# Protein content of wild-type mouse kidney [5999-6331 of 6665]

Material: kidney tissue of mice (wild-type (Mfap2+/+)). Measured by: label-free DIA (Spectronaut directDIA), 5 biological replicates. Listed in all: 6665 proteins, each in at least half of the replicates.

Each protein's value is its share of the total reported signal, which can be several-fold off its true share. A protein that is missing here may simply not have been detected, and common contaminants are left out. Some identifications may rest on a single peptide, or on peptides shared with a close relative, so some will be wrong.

Rank,Gene name,Protein name,Share (ppm)
5999,Sgf29,SAGA-associated factor 29,5.9
6000,Baz1b,Tyrosine-protein kinase BAZ1B,5.9
6001,Tmem59,Transmembrane protein 59,5.9
6002,Slc6a13,Sodium- and chloride-dependent GABA transporter 2,5.9
6003,Fcn1,Ficolin-1,5.9
6004,Gna14,Guanine nucleotide-binding protein subunit alpha-14,5.9
6005,Wtap,Pre-mRNA-splicing regulator WTAP,5.9
6006,Shc1,SHC-transforming protein 1,5.9
6007,Itpr3,"Inositol 1,4,5-trisphosphate-gated calcium channel ITPR3",5.9
6008,Ipo11,Importin-11,5.9
6009,Cybb,NADPH oxidase 2,5.9
6010,Ppp1r18,Phostensin,5.9
6011,Rrp1,Ribosomal RNA processing protein 1 homolog A,5.9
6012,Mcm7,DNA replication licensing factor MCM7,5.9
6013,Q8K039,Uncharacterized protein KIAA1143 homolog,5.9
6014,Spats2,Spermatogenesis-associated serine-rich protein 2,5.9
6015,Ctu2,Cytoplasmic tRNA 2-thiolation protein 2,5.9
6016,Arhgap44,Rho GTPase-activating protein 44,5.9
6017,Maea,E3 ubiquitin-protein transferase MAEA,5.9
6018,Cip2a,Protein CIP2A,5.9
6019,Rif1,Telomere-associated protein RIF1,5.9
6020,Zc3h8,Zinc finger CCCH domain-containing protein 8,5.9
6021,Rhoj,Rho-related GTP-binding protein RhoJ,5.9
6022,Ctsg,Cathepsin G,5.9
6023,Mfap1a/Mfap1b,Microfibrillar-associated protein 1A,5.9
6024,Rbsn,Rabenosyn-5,5.9
6025,Cib1,Calcium and integrin-binding protein 1,5.9
6026,Terf2,Telomeric repeat-binding factor 2,5.8
6027,Sult1e1,Sulfotransferase 1E1,5.8
6028,Osbpl10,Oxysterol-binding protein-related protein 10,5.8
6029,Masp2,Mannan-binding lectin serine protease 2,5.8
6030,Mapk12,Mitogen-activated protein kinase 12,5.8
6031,Igfals,Insulin-like growth factor-binding protein complex acid labile subunit,5.8
6032,Brcc3dc,Lys-63-specific deubiquitinase BRCC36-like,5.8
6033,Unc93b1,Protein unc-93 homolog B1,5.8
6034,Card10,Caspase recruitment domain-containing protein 10,5.8
6035,Hyal2,Hyaluronidase-2,5.8
6036,Sik2,Serine/threonine-protein kinase SIK2,5.8
6037,Q6PIU9,Uncharacterized protein FLJ45252 homolog,5.8
6038,Dgke,Diacylglycerol kinase epsilon,5.8
6039,Vwf,von Willebrand factor,5.8
6040,Cfap418,Cilia- and flagella-associated protein 418,5.8
6041,C1s2/C1s1,Complement C1s-1 subcomponent,5.7
6042,Cdc37l1,Hsp90 co-chaperone Cdc37-like 1,5.7
6043,Pgm2l1,"Glucose 1,6-bisphosphate synthase",5.7
6044,Lig3,DNA ligase 3,5.7
6045,Adissp,Adipose-secreted signaling protein,5.7
6046,Myo5a,Unconventional myosin-Va,5.7
6047,Pbxip1,Pre-B-cell leukemia transcription factor-interacting protein 1,5.7
6048,Dhx8,ATP-dependent RNA helicase DHX8,5.7
6049,Ints10,Integrator complex subunit 10,5.7
6050,Nop16,Nucleolar protein 16,5.7
6051,Serinc1,Serine incorporator 1,5.7
6052,Actr5,Actin-related protein 5,5.7
6053,Slc13a2,Solute carrier family 13 member 2,5.7
6054,Brd4,Bromodomain-containing protein 4,5.7
6055,Q8BN57,Protein C3orf33 homolog,5.6
6056,Psip1,PC4 and SFRS1-interacting protein,5.6
6057,Nos1ap,Carboxyl-terminal PDZ ligand of neuronal nitric oxide synthase protein,5.6
6058,Tmem135,Transmembrane protein 135,5.6
6059,Adar,Double-stranded RNA-specific adenosine deaminase,5.6
6060,Cyb5d2,Neuferricin,5.6
6061,Pgcka1,PDCD10 and GCKIII kinases-associated protein 1,5.6
6062,Tmub2,Transmembrane and ubiquitin-like domain-containing protein 2,5.6
6063,Nosip,Nitric oxide synthase-interacting protein,5.6
6064,Wdr35,WD repeat-containing protein 35,5.6
6065,Cyhr1,Cysteine and histidine-rich protein 1,5.6
6066,Timp1,Metalloproteinase inhibitor 1,5.6
6067,Icmt,Protein-S-isoprenylcysteine O-methyltransferase,5.6
6068,Mrpl57,Large ribosomal subunit protein mL63,5.6
6069,Txlng,Gamma-taxilin,5.5
6070,Robo2,Roundabout homolog 2,5.5
6071,Mphosph6,M-phase phosphoprotein 6,5.5
6072,Gemin7,Gem-associated protein 7,5.5
6073,Gpkow,G-patch domain and KOW motifs-containing protein,5.5
6074,Slc23a2,Solute carrier family 23 member 2,5.5
6075,Dnmt3a,DNA (cytosine-5)-methyltransferase 3A,5.5
6076,Agpat4,1-acyl-sn-glycerol-3-phosphate acyltransferase delta,5.5
6077,Ebna1bp2,Probable rRNA-processing protein EBP2,5.5
6078,Plekhm2,Pleckstrin homology domain-containing family M member 2,5.5
6079,Top2a,DNA topoisomerase 2-alpha,5.5
6080,Plekhm1,Pleckstrin homology domain-containing family M member 1,5.5
6081,B4gat1,"Beta-1,4-glucuronyltransferase 1",5.5
6082,Usp3,Ubiquitin carboxyl-terminal hydrolase 3,5.5
6083,Tceal5,Transcription elongation factor A protein-like 5,5.5
6084,Mup4,Major urinary protein 4,5.5
6085,Gcc1,GRIP and coiled-coil domain-containing protein 1,5.5
6086,Nrbf2,Nuclear receptor-binding factor 2,5.5
6087,Samd4b,Protein Smaug homolog 2,5.4
6088,Gnl3l,Guanine nucleotide-binding protein-like 3-like protein,5.4
6089,Cdk1,Cyclin-dependent kinase 1,5.4
6090,Itih5,Inter-alpha-trypsin inhibitor heavy chain H5,5.4
6091,Ccdc50,Coiled-coil domain-containing protein 50,5.4
6092,Cachd1,VWFA and cache domain-containing protein 1,5.4
6093,Xrcc1,DNA repair protein XRCC1,5.4
6094,Tnnc2,"Troponin C, skeletal muscle",5.4
6095,Brd9,Bromodomain-containing protein 9,5.4
6096,Inpp4a,Inositol polyphosphate-4-phosphatase type I A,5.4
6097,Zc3hav1,Zinc finger CCCH-type antiviral protein 1,5.4
6098,Tmem94,Transmembrane protein 94,5.4
6099,Zhx1,Zinc fingers and homeoboxes protein 1,5.4
6100,Hcfc2,Host cell factor 2,5.4
6101,Tm4sf1,Transmembrane 4 L6 family member 1,5.4
6102,Kifc3,Kinesin-like protein KIFC3,5.4
6103,Tmem231,Transmembrane protein 231,5.4
6104,Ehbp1l1,EH domain-binding protein 1-like protein 1,5.4
6105,Nom1,Nucleolar MIF4G domain-containing protein 1,5.4
6106,Slc39a14,Metal cation symporter ZIP14,5.4
6107,Alg14,UDP-N-acetylglucosamine transferase subunit ALG14,5.4
6108,Tm7sf2,Delta(14)-sterol reductase TM7SF2,5.4
6109,Nufip2,FMR1-interacting protein NUFIP2,5.4
6110,Herc2,E3 ubiquitin-protein ligase HERC2,5.3
6111,Lsm14b,Protein LSM14 homolog B,5.3
6112,Wdr26,WD repeat-containing protein 26,5.3
6113,Polrmt,"DNA-directed RNA polymerase, mitochondrial",5.3
6114,Snca,Alpha-synuclein,5.3
6115,Hcls1,Hematopoietic lineage cell-specific protein,5.3
6116,Uimc1,BRCA1-A complex subunit RAP80,5.3
6117,Nova1,RNA-binding protein Nova-1,5.3
6118,Evl,Ena/VASP-like protein,5.3
6119,Coa8,Cytochrome c oxidase assembly factor 8,5.3
6120,Zdhhc17,Palmitoyltransferase ZDHHC17,5.3
6121,Dcdc2,Doublecortin domain-containing protein 2,5.3
6122,Trio,Triple functional domain protein,5.3
6123,Tcaf2,TRPM8 channel-associated factor 2,5.3
6124,Med14,Mediator of RNA polymerase II transcription subunit 14,5.3
6125,Utp6,U3 small nucleolar RNA-associated protein 6 homolog,5.3
6126,Fam76a,Protein FAM76A,5.3
6127,Tubgcp4,Gamma-tubulin complex component 4,5.2
6128,Pex7,Peroxisomal targeting signal 2 receptor,5.2
6129,Usb1,U6 snRNA phosphodiesterase 1,5.2
6130,B4galt1,"Beta-1,4-galactosyltransferase 1",5.2
6131,Dgkz,Diacylglycerol kinase zeta,5.2
6132,Ncf2,Neutrophil cytosol factor 2,5.2
6133,Ubr7,Putative E3 ubiquitin-protein ligase UBR7,5.2
6134,Tmsb4x,Thymosin beta-4,5.2
6135,Pip4p2,"Type 2 phosphatidylinositol 4,5-bisphosphate 4-phosphatase",5.2
6136,Maged1,Melanoma-associated antigen D1,5.2
6137,Frzb,Secreted frizzled-related protein 3,5.1
6138,Pglyrp1,Peptidoglycan recognition protein 1,5.1
6139,Fry,Protein furry homolog,5.1
6140,H2ac21,Histone H2A type 2-B,5.1
6141,Rsbn1,Lysine-specific demethylase 9,5.1
6142,Flvcr1,Choline/ethanolamine transporter FLVCR1,5.1
6143,Tmem186,Transmembrane protein 186,5.1
6144,Syvn1,E3 ubiquitin-protein ligase synoviolin,5.1
6145,Ikbip,Inhibitor of nuclear factor kappa-B kinase-interacting protein,5.1
6146,Cbll1,E3 ubiquitin-protein ligase Hakai,5.1
6147,Atm,Serine-protein kinase ATM,5.1
6148,Tsen54,tRNA-splicing endonuclease subunit Sen54,5.1
6149,Fgd3,"FYVE, RhoGEF and PH domain-containing protein 3",5.1
6150,Srp19,Signal recognition particle 19 kDa protein,5.1
6151,Tars3,"Threonine--tRNA ligase 2, cytoplasmic",5.1
6152,Gch1,GTP cyclohydrolase 1,5.1
6153,Ndst1,Bifunctional heparan sulfate N-deacetylase/N-sulfotransferase 1,5
6154,Trarg1,Trafficking regulator of GLUT4 1,5
6155,Mcm6,DNA replication licensing factor MCM6,5
6156,Rragd,Ras-related GTP-binding protein D,5
6157,Unc45b,Protein unc-45 homolog B,5
6158,Tusc2,Tumor suppressor candidate 2,5
6159,Slc26a6,Solute carrier family 26 member 6,5
6160,Sugp1,SURP and G-patch domain-containing protein 1,5
6161,Ncf4,Neutrophil cytosol factor 4,5
6162,Fut9,4-galactosyl-N-acetylglucosaminide 3-alpha-L-fucosyltransferase 9,5
6163,Uhrf2,E3 ubiquitin-protein ligase UHRF2,5
6164,Phf11,PHD finger protein 11,5
6165,Bmp1,Bone morphogenetic protein 1,5
6166,Gp1ba,Platelet glycoprotein Ib alpha chain,5
6167,Polr3d,DNA-directed RNA polymerase III subunit RPC4,5
6168,Mtus1,Microtubule-associated tumor suppressor 1 homolog,5
6169,Prkab2,5'-AMP-activated protein kinase subunit beta-2,5
6170,Dpf3,Zinc finger protein DPF3,5
6171,Sdhaf2,"Succinate dehydrogenase assembly factor 2, mitochondrial",5
6172,Trmt44,Probable tRNA (uracil-O(2)-)-methyltransferase,5
6173,Map3k7,Mitogen-activated protein kinase kinase kinase 7,5
6174,Mapk8,Mitogen-activated protein kinase 8,4.9
6175,Noct,Nocturnin,4.9
6176,Sp3,Transcription factor Sp3,4.9
6177,Eif2ak4,eIF-2-alpha kinase GCN2,4.9
6178,Fli1,Friend leukemia integration 1 transcription factor,4.9
6179,Inf2,Inverted formin-2,4.9
6180,Kctd5,BTB/POZ domain-containing protein KCTD5,4.9
6181,Slc39a10,Zinc transporter ZIP10,4.9
6182,Rtf2,Replication termination factor 2,4.9
6183,Capn7,Calpain-7,4.9
6184,Aasdhppt,L-aminoadipate-semialdehyde dehydrogenase-phosphopantetheinyl transferase,4.9
6185,Tnfrsf21,Tumor necrosis factor receptor superfamily member 21,4.9
6186,Dhx33,ATP-dependent RNA helicase DHX33,4.9
6187,Tnfaip8l2,Tumor necrosis factor alpha-induced protein 8-like protein 2,4.9
6188,Kmt2b,Histone-lysine N-methyltransferase 2B,4.9
6189,Tshz3,Teashirt homolog 3,4.8
6190,Gipc3,PDZ domain-containing protein GIPC3,4.8
6191,Bltp1,Bridge-like lipid transfer protein family member 1,4.8
6192,Orc4,Origin recognition complex subunit 4,4.8
6193,Rilp,Rab-interacting lysosomal protein,4.8
6194,Abcc5,ATP-binding cassette sub-family C member 5,4.8
6195,Tcp11l1,T-complex protein 11-like protein 1,4.8
6196,Rftn1,Raftlin,4.7
6197,Ggps1,Geranylgeranyl pyrophosphate synthase,4.7
6198,Dimt1,Dimethyladenosine transferase,4.7
6199,Snx24,Sorting nexin-24,4.7
6200,Arnt2,Aryl hydrocarbon receptor nuclear translocator 2,4.7
6201,Tp53bp2,Apoptosis-stimulating of p53 protein 2,4.7
6202,Kansl2,KAT8 regulatory NSL complex subunit 2,4.7
6203,Nudt16l1,Tudor-interacting repair regulator protein,4.7
6204,Cyp4f3/Cyp4f14,Cytochrome P450 4F3,4.7
6205,Dapk2,Death-associated protein kinase 2,4.7
6206,Wapl,Wings apart-like protein homolog,4.7
6207,Sdcbp,Syntenin-1,4.7
6208,Hpcal4,Hippocalcin-like protein 4,4.7
6209,Hmgcr,3-hydroxy-3-methylglutaryl-coenzyme A reductase,4.7
6210,Kl,Klotho,4.7
6211,Ap3m2,AP-3 complex subunit mu-2,4.6
6212,Dnajb14,DnaJ homolog subfamily B member 14,4.6
6213,Fdft1,Squalene synthase,4.6
6214,Esf1,ESF1 homolog,4.6
6215,Sema4a,Semaphorin-4A,4.6
6216,Cfap410,Cilia- and flagella-associated protein 410,4.6
6217,Virma,Protein virilizer homolog,4.6
6218,Ankzf1,tRNA endonuclease ANKZF1,4.6
6219,Tmed3,Transmembrane emp24 domain-containing protein 3,4.6
6220,Idua,Alpha-L-iduronidase,4.6
6221,Evc2,Limbin,4.6
6222,Itga9,Integrin alpha-9,4.6
6223,Q9D9H8,Mitochondrial protein C2orf69 homolog,4.5
6224,Angptl4,Angiopoietin-related protein 4,4.5
6225,Amy1,Alpha-amylase 1,4.5
6226,Tmem164,Transmembrane protein 164,4.5
6227,Gpc6,Glypican-6,4.5
6228,Mettl13,eEF1A lysine and N-terminal methyltransferase,4.5
6229,Misp,Mitotic interactor and substrate of PLK1,4.5
6230,Edc3,Enhancer of mRNA-decapping protein 3,4.5
6231,Ipo8,Importin-8,4.5
6232,Bok,Bcl-2-related ovarian killer protein,4.5
6233,Soat1,Sterol O-acyltransferase 1,4.5
6234,Arhgef25,Rho guanine nucleotide exchange factor 25,4.5
6235,Rnaseh2a,Ribonuclease H2 subunit A,4.5
6236,Eps8l3,Epidermal growth factor receptor kinase substrate 8-like protein 3,4.5
6237,Ddx24,ATP-dependent RNA helicase DDX24,4.5
6238,Ptpro,Receptor-type tyrosine-protein phosphatase O,4.5
6239,Rtf1,RNA polymerase-associated protein RTF1 homolog,4.5
6240,Ercc1,DNA excision repair protein ERCC-1,4.5
6241,Tbc1d14,TBC1 domain family member 14,4.5
6242,Igf2bp1,Insulin-like growth factor 2 mRNA-binding protein 1,4.4
6243,Gas7,Growth arrest-specific protein 7,4.4
6244,Slc4a8,Electroneutral sodium bicarbonate exchanger 1,4.4
6245,Grb10,Growth factor receptor-bound protein 10,4.4
6246,Rbm3,RNA-binding protein 3,4.4
6247,Tbc1d24,TBC1 domain family member 24,4.4
6248,Slc31a1,High affinity copper uptake protein 1,4.4
6249,Cinp,Cyclin-dependent kinase 2-interacting protein,4.4
6250,Hgfac,Hepatocyte growth factor activator serine protease,4.4
6251,Tbpl1,TATA box-binding protein-like 1,4.3
6252,Sipa1l3,Signal-induced proliferation-associated 1-like protein 3,4.3
6253,Dcp1a,mRNA-decapping enzyme 1A,4.3
6254,Tjap1,Tight junction-associated protein 1,4.3
6255,Nrip2,Nuclear receptor-interacting protein 2,4.3
6256,Dym,Dymeclin,4.3
6257,Rab11fip2,Rab11 family-interacting protein 2,4.3
6258,Yipf2,Protein YIPF2,4.3
6259,Usp12,Ubiquitin carboxyl-terminal hydrolase 12,4.3
6260,Epb41l4b,Band 4.1-like protein 4B,4.3
6261,Eif2ak3,Eukaryotic translation initiation factor 2-alpha kinase 3,4.3
6262,Slu7,Pre-mRNA-splicing factor SLU7,4.3
6263,Rbmxl1,"RNA binding motif protein, X-linked-like-1",4.3
6264,N4bp3,NEDD4-binding protein 3,4.3
6265,Pelp1,"Proline-, glutamic acid- and leucine-rich protein 1",4.3
6266,Med12,Mediator of RNA polymerase II transcription subunit 12,4.3
6267,Dnajc28,DnaJ homolog subfamily C member 28,4.3
6268,Cdyl,Chromodomain Y-like protein,4.2
6269,Ammecr1l,AMMECR1-like protein,4.2
6270,Csf1r,Macrophage colony-stimulating factor 1 receptor,4.2
6271,Ccdc97,Coiled-coil domain-containing protein 97,4.2
6272,Cdadc1,Cytidine and dCMP deaminase domain-containing protein 1,4.2
6273,Cacna1b,Voltage-dependent N-type calcium channel subunit alpha-1B,4.2
6274,Kiaa1549,UPF0606 protein KIAA1549,4.2
6275,Usp33,Ubiquitin carboxyl-terminal hydrolase 33,4.2
6276,Tox4,TOX high mobility group box family member 4,4.1
6277,Mtfr1,Mitochondrial fission regulator 1,4.1
6278,Map4k2,Mitogen-activated protein kinase kinase kinase kinase 2,4.1
6279,Dhx34,Probable ATP-dependent RNA helicase DHX34,4.1
6280,Serpine2,Glia-derived nexin,4.1
6281,Pid1,"PTB-containing, cubilin and LRP1-interacting protein",4.1
6282,Nudt6,Nucleoside diphosphate-linked moiety X motif 6,4.1
6283,Trappc5,Trafficking protein particle complex subunit 5,4.1
6284,Ccm2,Cerebral cavernous malformations protein 2 homolog,4.1
6285,Cd300lg,CMRF35-like molecule 9,4.1
6286,Tspan31,Tetraspanin-31,4.1
6287,Urgcp,Up-regulator of cell proliferation,4.1
6288,Evc,EvC complex member EVC,4.1
6289,Nbn,Nibrin,4.1
6290,Ankrd52,Serine/threonine-protein phosphatase 6 regulatory ankyrin repeat subunit C,4.1
6291,P3h1,Prolyl 3-hydroxylase 1,4.1
6292,Srgap3,SLIT-ROBO Rho GTPase-activating protein 3,4.1
6293,Stk11ip,Serine/threonine-protein kinase 11-interacting protein,4.1
6294,Kctd6,BTB/POZ domain-containing protein KCTD6,4.1
6295,Pdcd11,Protein RRP5 homolog,4
6296,Ybx2,Y-box-binding protein 2,4
6297,Ift80,Intraflagellar transport protein 80 homolog,4
6298,Nrm,Nurim,4
6299,Dcaf5,DDB1- and CUL4-associated factor 5,4
6300,Hat1,Histone acetyltransferase type B catalytic subunit,4
6301,Rfc1,Replication factor C subunit 1,4
6302,Prkdc,DNA-dependent protein kinase catalytic subunit,4
6303,Ypel5,Protein yippee-like 5,4
6304,Cfap36,Cilia- and flagella-associated protein 36,4
6305,Fosl1,Fos-related antigen 1,4
6306,Nfx1,Transcriptional repressor NF-X1,4
6307,Nop9,Nucleolar protein 9,4
6308,Ptprz1,Receptor-type tyrosine-protein phosphatase zeta,4
6309,Castor2,Cytosolic arginine sensor for mTORC1 subunit 2,4
6310,Rpf2,Ribosome production factor 2 homolog,4
6311,Maf1,Repressor of RNA polymerase III transcription MAF1 homolog,4
6312,Med4,Mediator of RNA polymerase II transcription subunit 4,3.9
6313,Plxnb1,Plexin-B1,3.9
6314,Znf622,Cytoplasmic 60S subunit biogenesis factor ZNF622,3.9
6315,Vezt,Vezatin,3.9
6316,Herpud2,Homocysteine-responsive endoplasmic reticulum-resident ubiquitin-like domain member 2 protein,3.9
6317,Tmem30b,Cell cycle control protein 50B,3.9
6318,Ddx55,ATP-dependent RNA helicase DDX55,3.9
6319,Ccpg1,Cell cycle progression protein 1,3.9
6320,Kmt2d,Histone-lysine N-methyltransferase 2D,3.9
6321,B2m,Beta-2-microglobulin,3.9
6322,Rabgef1,Rab5 GDP/GTP exchange factor,3.9
6323,Noc2l,Nucleolar complex protein 2 homolog,3.9
6324,Agfg2,Arf-GAP domain and FG repeat-containing protein 2,3.9
6325,Clic6,Chloride intracellular channel protein 6,3.9
6326,Elp4,Elongator complex protein 4,3.9
6327,Phaf1,Phagosome assembly factor 1,3.9
6328,Taf6,Transcription initiation factor TFIID subunit 6,3.9
6329,St3gal4,"CMP-N-acetylneuraminate-beta-galactosamide-alpha-2,3-sialyltransferase 4",3.9
6330,Sec61a2,Protein transport protein Sec61 subunit alpha isoform 2,3.9
6331,Bicd1,Protein bicaudal D homolog 1,3.8